== Arabidopsis thaliana KIN14E (Kinesin-like protein KIN-14E) [Q9FHN8] ==

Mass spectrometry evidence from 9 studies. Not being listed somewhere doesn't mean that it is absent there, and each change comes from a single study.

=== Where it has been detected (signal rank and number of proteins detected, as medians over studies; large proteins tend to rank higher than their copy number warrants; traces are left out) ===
- seedling — #2200 of 4900 (3 studies, 1100 to 4000)
- shoot — #2600 of 6100 (2 studies, 1800 to 3500)
- root — #4300 of 7600 (3 studies, 2400 to 5200)

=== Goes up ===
- imbibed (48 h) vs after-ripened seeds, monosomal fraction, in seeds of Arabidopsis thaliana accession Col-0: 2.4x (n=3)

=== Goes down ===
- imbibed (48 h) vs after-ripened seeds, monosomal fraction, in seeds of Arabidopsis thaliana accession Cvi-0: 2.3x (n=3)
- Cvi-0 vs Col-0, imbibed seeds, monosomal fraction, in seeds of Arabidopsis thaliana accession Cvi-0 vs seeds of Arabidopsis thaliana accession Col-0: 4.5x (n=3)
- Cvi-0 vs Col-0, imbibed seeds, polysomal fraction, in seeds of Arabidopsis thaliana accession Cvi-0 vs seeds of Arabidopsis thaliana accession Col-0: 3.1x (n=3)
- nitrogen starvation vs control with nitrogen, in atg5 knockout, in Arabidopsis thaliana plants: quantified only in atg5 control (n=4)

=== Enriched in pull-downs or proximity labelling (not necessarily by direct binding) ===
- TurboID-YFP-LTI6b pull-down vs untagged rhm1-1 background, in streptavidin pull-downs from biotin-treated rhm1-1 mutant seedlings expressing TurboID-YFP-LTI6b vs streptavidin pull-downs from biotin-treated rhm1-1 mutant seedlings without TurboID construct: 3.3x (n=3)